Cation channel sperm-associated targeting subunit tau (C2CD6) in Homo sapiens

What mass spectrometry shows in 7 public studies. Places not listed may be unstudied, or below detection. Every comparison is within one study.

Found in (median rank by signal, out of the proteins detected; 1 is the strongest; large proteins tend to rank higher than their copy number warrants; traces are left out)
- sperm — #2300 of 5000 (3 studies, 2100 to 2400)
- NT2-D1 cells — #2300 of 4800 (1 study)
- A375 cells — #3600 of 6200 (1 study)
- iPSC-derived cardiomyocytes — #3900 of 6000 (1 study)

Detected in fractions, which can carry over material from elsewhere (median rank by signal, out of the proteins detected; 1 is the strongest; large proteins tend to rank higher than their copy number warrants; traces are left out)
- LS1034 cells, culture medium — #1000 of 5700 (1 study)